**PDIA5 Uncharacterized protein in Gallus gallus**

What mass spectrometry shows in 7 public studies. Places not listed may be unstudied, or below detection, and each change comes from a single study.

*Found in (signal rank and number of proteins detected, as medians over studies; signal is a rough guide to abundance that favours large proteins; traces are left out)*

* liver [rank 570 of 5300 (1 study)]
* embryonic fibroblasts [rank 540 of 2300 (1 study)]
* bursa of Fabricius (Gallus gallus with Reticuloendotheliosis virus) [rank 1000 of 5600 (1 study)]
* chondrogenic micromass culture [rank 1100 of 5900 (1 study)]
* midbrain [rank 2000 of 5800 (1 study)]
* brain [rank 3800 of 6300 (1 study)]

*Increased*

* chondrogenic micromass cultures from chicken embryonic limb bud chondroprogenitor cells | day 15 vs day 1 of chondrogenic culture | 2-fold (n=3)
* chondrogenic micromass cultures from chicken embryonic limb bud chondroprogenitor cells | day 6 vs day 1 of chondrogenic culture | 2-fold (n=3)

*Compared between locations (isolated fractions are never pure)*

* Gallus gallus embryo cells | migrasomes (collagen) vs cell body | 3.4-fold higher (n=3)
* Gallus gallus embryo cells | migrasomes (trypsin) vs cell body | 3.2-fold higher (n=2)